== TCDM_05346 – PCI domain-containing protein, Trypanosoma cruzi ==

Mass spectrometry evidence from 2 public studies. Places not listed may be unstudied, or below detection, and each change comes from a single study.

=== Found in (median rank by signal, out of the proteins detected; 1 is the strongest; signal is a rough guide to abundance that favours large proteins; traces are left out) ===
cultured cells  rank 720 of 3400 (2 studies, 480 to 950)
cultured cells (Trypanosoma cruzi with Rattus norvegicus)  rank 710 of 3100 (1 study)

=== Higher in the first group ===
Trypanosoma cruzi Sylvio X10 metacyclic trypomastigotes purified from culture vs Trypanosoma cruzi Sylvio X10 epimastigotes from axenic culture | metacyclic trypomastigotes vs epimastigotes | 1.5x (n=4)
Trypanosoma cruzi Sylvio X10 amastigotes purified from infected H9-C2 cardiomyocyte cultures vs Trypanosoma cruzi Sylvio X10 epimastigotes from axenic culture | amastigotes vs epimastigotes | 1.4x (n=4)
Trypanosoma cruzi Sylvio X10 cell culture-derived trypomastigotes from infected H9-C2 cardiomyocyte cultures vs Trypanosoma cruzi Sylvio X10 epimastigotes from axenic culture | cell-derived trypomastigotes vs epimastigotes | 1.4x (n=4)